DCAF10 DDB1- and CUL4-associated factor 10, Homo sapiens

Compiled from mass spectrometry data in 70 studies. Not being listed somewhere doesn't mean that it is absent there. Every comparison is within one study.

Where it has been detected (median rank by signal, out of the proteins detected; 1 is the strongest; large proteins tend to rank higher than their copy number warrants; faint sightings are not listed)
- D283 Med cells | no. 3500 of 9600 (1 study)
- MDA-MB-468 cells | no. 3800 of 11000 (1 study)
- sperm | no. 3100 of 6800 (2 studies, 2700 to 3400)
- HEK293 cells | no. 4400 of 9000 (3 studies, 3400 to 6300)
- K562 cells | no. 4400 of 8200 (3 studies, 4300 to 5700)
- transplanted colon organoids | no. 4000 of 6700 (1 study)
- THP-1 cells | no. 3700 of 5700 (2 studies, 3100 to 4400)
- MDA-MB-231 cells | no. 4900 of 9400 (3 studies, 4400 to 5600)
- Jurkat cells | no. 4600 of 7700 (1 study)
- adrenal gland | no. 4100 of 6300 (1 study)
- SK-N-BE(2) cells | no. 4600 of 7600 (1 study)
- MAST109 cells | no. 5100 of 8700 (1 study)
- iPSC-derived retinal pigment epithelium | no. 4700 of 7600 (1 study)
- HCT116 cells | no. 5500 of 9100 (2 studies, 4300 to 6700)
- HT-1080 cells | no. 5200 of 8200 (1 study)
- HEK293T cells | no. 5200 of 8000 (4 studies, 5100 to 5600)
- A549 cells (Homo sapiens with Influenza A virus) | no. 5400 of 8600 (1 study)
- Merkel cell carcinoma xenograft tumor (Homo sapiens with Mus musculus) | no. 6100 of 11000 (1 study)
- SH-SY5Y cells | no. 5700 of 9400 (5 studies, 4500 to 6200)
- Huh7 cells | no. 5300 of 8200 (3 studies, 5300 to 5900)
- 1321N1 cells | no. 6100 of 11000 (1 study)
- trophectoderm-like cells | no. 5500 of 8600 (1 study)
- colon organoids | no. 5100 of 7400 (1 study)
- HepG2 cells | no. 5400 of 8200 (1 study)
- LS1034 cells | no. 5300 of 7900 (1 study)
- HAP1 cells | no. 5700 of 9000 (2 studies, 5000 to 6400)
- PANC-1 cells | no. 5500 of 8400 (1 study)
- LS180 cells | no. 6300 of 11000 (1 study)
- lentoid bodies | no. 5800 of 8700 (1 study)
- U2OS cells | no. 5800 of 8700 (1 study)
- NCI-H660 cells | no. 6000 of 9500 (1 study)
- colorectal tumor | no. 6300 of 10000 (1 study)
- SW1463 cells | no. 6000 of 8600 (1 study)
- prostate cancer cells | no. 6700 of 9600 (1 study)
- SK-MEL-28 cells | no. 7300 of 11000 (1 study)
- iPSC-derived cardiomyocytes | no. 7600 of 11000 (1 study)

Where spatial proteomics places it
- nucleus | liver, SGBS preadipocytes
- cytosol, including cytoskeleton | NCI-H322 cells
- cytosol | HEK293 cells

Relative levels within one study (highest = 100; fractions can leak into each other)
- HCC38 cells 100, CAL-51 cells 81, T47D cells 79, HCC1419 cells 67, down to SUM149PT cells 51

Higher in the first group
- adrenocortical tumour vs normal adrenal tissue — adrenal gland tissue from children — 1.5x (n=32)
- EBV infection (4 days) vs uninfected — primary B cells isolated from human peripheral blood and cultured — 1.4x (n=3)
- EBV infection (7 days) vs uninfected — primary B cells isolated from human peripheral blood and cultured — 1.5x (n=3)
- EBV infection (14 days) vs uninfected — primary B cells isolated from human peripheral blood and cultured — 1.5x (n=3)
- EBV infection (28 days) vs uninfected — primary B cells isolated from human peripheral blood and cultured — 1.7x (n=3)
- 14 days of differentiation (PBS) vs undifferentiated — human neural stem cells differentiated in culture for 14 days vs human neural stem cells in culture — 1.6x (n=3)
- induced hepatocytes vs iPSCs, both control — induced hepatocytes differentiated from human iPSCs in culture vs human induced pluripotent stem cells — quantified only in iHep control (n=5)
- day 2 vs day 0 of neuronal differentiation — H9 human embryonic stem cells differentiating into induced neurons by NGN2 induction — 1.9x (n=2)
- day 4 vs day 0 of neuronal differentiation — H9 human embryonic stem cells differentiating into induced neurons by NGN2 induction — 2.2x (n=2)
- day 6 vs day 0 of neuronal differentiation — H9 human embryonic stem cells differentiating into induced neurons by NGN2 induction — 1.8x (n=2)
- day 8 vs day 0 of neuronal differentiation — H9 human embryonic stem cells differentiating into induced neurons by NGN2 induction — 1.7x (n=2); this study has 2 more such comparisons
- day 17 of differentiation vs day 0 — human induced pluripotent stem cells differentiated into keratinocytes in culture — 1.5x (n=5)
- radioresistant vs parental (radiosensitive) — human MDA-MB-231 triple-negative breast cancer cells — 3.2x (n=3)
- PC3 prostate cancer cells vs benign RWPE-1 cells, both in MEM — human PC3 prostate cancer cells vs human RWPE-1 benign prostate epithelial cells — 1.8x (n=3)
- 2% DMSO vs N2B27 medium without DMSO — human naive pluripotent stem cells differentiated in 2D culture toward trophectoderm — 1.7x

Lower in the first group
- cycloheximide (100 µg/ml, 24 h) vs DMSO — human HEK293 cells — 1.4x (n=3)
- hypoxia (1% O2, 1 week) vs normoxia (21% O2) — human HEK293 wild-type cells — quantified only in Normoxia (n=3)
- chronic heat stress 39 °C for 1 day vs 37 °C, wild type — human HEK293T cells — 1.6x (n=3)
- iPSC 201B7 vs parental dermal fibroblasts — human induced pluripotent stem cells 201B7 vs human dermal fibroblasts HDF1388 in culture — 1.7x (n=3)
- temozolomide for 6 days vs untreated — human U251 glioblastoma cells under continuous temozolomide treatment — 1.7x (n=5)
- temozolomide for 21 days vs untreated — human U251 glioblastoma cells under continuous temozolomide treatment — 1.6x (n=5)

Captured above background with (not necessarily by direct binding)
- SH-SZT2 pull-down (starved) vs SH-GFP pull-down — anti-Strep pull-downs from human HEK293 Flp-In T-REx cells inducibly expressing SH-tagged bait — quantified only in SZT2 starved (n=6)
- GFP-TRIB3 pull-down vs GFP alone — anti-GFP pull-downs from human HEK293T cells transiently expressing GFP-fusion proteins — quantified only in TRIB3 WT (n=3)
- GFP-TRIB3 N-terminal deletion pull-down vs GFP alone — anti-GFP pull-downs from human HEK293T cells transiently expressing GFP-fusion proteins — quantified only in TRIB3 dN (n=3)
- GFP-TRIB3 C-terminal deletion pull-down vs GFP alone — anti-GFP pull-downs from human HEK293T cells transiently expressing GFP-fusion proteins — quantified only in TRIB3 dC (n=3)

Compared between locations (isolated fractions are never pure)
- membrane/organelle fraction vs cytosol, resting cells — Homo sapiens CD4+ T cells — 1.5x lower (n=3)

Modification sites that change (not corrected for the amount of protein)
- S349 phosphorylation (Q5QP82): 10% serum (10 min) vs untreated — human cardiac myocytes (HCM) in culture — 2.5x higher (n=4)
- S349 phosphorylation (Q5QP82): 10% serum (10 min) vs untreated — human DLD-1 cells — 22x higher (n=4)
- S349 phosphorylation (Q5QP82): 10% serum (10 min) vs untreated — human HaCaT cells — 40x higher (n=4)
- S349 phosphorylation (Q5QP82): Salmonella infection (30 min) vs uninfected — human HCT116 cells — 2.3x higher (n=3)
- S349 phosphorylation (Q5QP82): Salmonella infection (2 h) vs uninfected — human HCT116 cells — 1.6x higher (n=3)
- S349 phosphorylation (Q5QP82): Salmonella infection for 2 h vs 30 min — human HCT116 cells — 1.6x lower (n=3)
- S349 phosphorylation (Q5QP82): 10% serum (10 min) vs untreated — human ML-1 cells — 2.7x higher (n=4)
- S349 phosphorylation (Q5QP82): 2 µM rosiglitazone vs solvent control — differentiated human SGBS adipocytes at day 12 — 1.6x higher (n=4)
- S36 phosphorylation (Q5QP82): 10% serum (10 min) vs untreated — human cardiac myocytes (HCM) in culture — 2.5x higher (n=4)
- S36 phosphorylation (Q5QP82): 10% serum (10 min) vs untreated — human DLD-1 cells — 3.6x higher (n=4)
- S36 phosphorylation (Q5QP82): 10% serum (10 min) vs untreated — human ML-1 cells — 3.9x higher (n=4)
- S63 phosphorylation (Q5QP82): 10% serum (10 min) vs untreated — human HaCaT cells — 31x lower (n=4)
- S63 phosphorylation (Q5QP82): 8 days vs 0 min of differentiation — human pluripotent stem cells differentiating into cerebral organoids — 1.5x higher (n=4)
- S89 phosphorylation (Q5QP82): 10% serum (10 min) vs untreated — human MIA PaCa-2 cells — 7.1x lower (n=4)
- S92 phosphorylation (Q5QP82): 10% serum (10 min) vs untreated — human cardiac myocytes (HCM) in culture — 1.5x lower (n=4)
- S92 phosphorylation (Q5QP82): 2 µM rosiglitazone vs solvent control — differentiated human SGBS adipocytes at day 12 — 1.6x higher (n=4)
- S92 phosphorylation (Q5QP82): LB-100 (4 µM, 12 h) vs untreated — human SW-480 colorectal adenocarcinoma cells — quantified only in untreated (n=4)